Rraga (Ras-related GTP-binding protein A), Rattus norvegicus

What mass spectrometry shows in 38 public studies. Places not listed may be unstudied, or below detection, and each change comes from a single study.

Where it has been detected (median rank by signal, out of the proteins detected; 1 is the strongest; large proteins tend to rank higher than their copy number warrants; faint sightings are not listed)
- kidney tubules  no. 1400 of 5900 (1 study)
- NR8383 cells  no. 1400 of 6000 (1 study)
- INS-1E cells  no. 2200 of 10000 (1 study)
- heart  no. 1700 of 6400 (3 studies, 1700 to 2800)
- PC12 cells  no. 1400 of 3900 (1 study)
- thymus  no. 1500 of 3800 (1 study)
- oligodendrocyte precursor cells  no. 1400 of 3400 (1 study)
- liver  no. 1700 of 4600 (3 studies, 1500 to 3200)
- INS-1 832/13 cells  no. 1500 of 3200 (1 study)
- glomerulus  no. 2100 of 6200 (1 study)
- cerebral cortex  no. 1800 of 3900 (1 study)
- heart left ventricle  no. 1800 of 3900 (1 study)
- brain  no. 1600 of 3100 (4 studies, 1500 to 2900)
- nucleus accumbens  no. 2100 of 4600 (1 study)
- cultured neuronal cells  no. 2500 of 6300 (1 study)
- kidney  no. 2300 of 5100 (5 studies, 1400 to 4000)
- medial amygdala  no. 2200 of 4500 (1 study)
- cardiomyocyte-neuron co-culture  no. 1700 of 2500 (1 study)
- lung  no. 2500 of 5100 (3 studies, 1700 to 3900)
- hippocampus  no. 2400 of 4400 (3 studies, 2300 to 3100)
- frontal cortex  no. 2600 of 4800 (1 study)
- Sertoli cells  no. 2600 of 4400 (1 study)
- skeletal muscle  no. 2400 of 3400 (1 study)
- spinal cord  no. 3100 of 5700 (4 studies, 1800 to 3500)
- testis  no. 2800 of 4200 (2 studies, 1800 to 3700)
- trigeminal ganglion  no. 3000 of 4800 (1 study)
- bone marrow mesenchymal stromal cells  no. 3700 of 7300 (1 study)
- spermatocytes  no. 3000 of 4300 (1 study)
- neurointermediate lobe of pituitary  no. 4100 of 7800 (1 study)
- cardiomyocytes  no. 3500 of 5500 (1 study)

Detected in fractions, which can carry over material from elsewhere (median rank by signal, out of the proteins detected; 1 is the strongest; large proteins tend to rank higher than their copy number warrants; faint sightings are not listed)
- INS-1E cells, cytoplasm  no. 1300 of 6800 (1 study)
- INS-1E cells, nucleus  no. 1700 of 9300 (1 study)

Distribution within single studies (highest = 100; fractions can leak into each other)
- fractions of INS-1E cells: cytoplasm 100, nucleus 88, whole 49, membranes 29

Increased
- membrane-enriched fraction of rat L6 myoblast cell line differentiated into myotubes; 3 days of differentiation vs undifferentiated myoblasts: 1.3x (n=3)
- membrane-enriched fraction of rat L6 myoblast cell line differentiated into myotubes; 7-day myotubes vs undifferentiated myoblasts: 1.7x (n=3)
- liver of rats; ZSF1 obese HFpEF vs WKY control: 2.1x (n=5)
- spinal cord of adult Sprague-Dawley rats; cryoapplication spinal cord injury site vs intact (15 h): 1.5x (n=2)

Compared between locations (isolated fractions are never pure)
- Rattus norvegicus INS-1E cells; cytoplasm vs total lysate: 1.6x higher (n=3)
- Rattus norvegicus INS-1E cells; membrane fraction vs total lysate: 2.1x lower (n=3)
- Rattus norvegicus INS-1E cells; nucleus vs total lysate: 1.6x higher (n=3)
- Rattus norvegicus; liver vs brain: 4.4x lower (n=8, technical repeats)
- Rattus norvegicus; testis vs kidney: 1.7x lower (n=4)